# Cleavage stimulation factor subunit 2 isoform X1 (cstf2), Danio rerio

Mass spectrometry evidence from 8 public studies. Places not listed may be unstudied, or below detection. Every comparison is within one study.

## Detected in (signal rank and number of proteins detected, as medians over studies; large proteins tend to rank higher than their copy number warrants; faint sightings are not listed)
  PAC2 cells	no. 910 of 6400 (1 study)
  endothelial cells	no. 510 of 2000 (1 study)
  embryo	no. 880 of 3800 (1 study)
  liver	no. 1300 of 5200 (1 study)
  larva	no. 2000 of 6000 (1 study)
  atrium	no. 2000 of 5300 (1 study)
  ventricle	no. 2100 of 5000 (1 study)
  larval trunk	no. 2200 of 5700 (1 study)
  eye	no. 1800 of 2700 (1 study)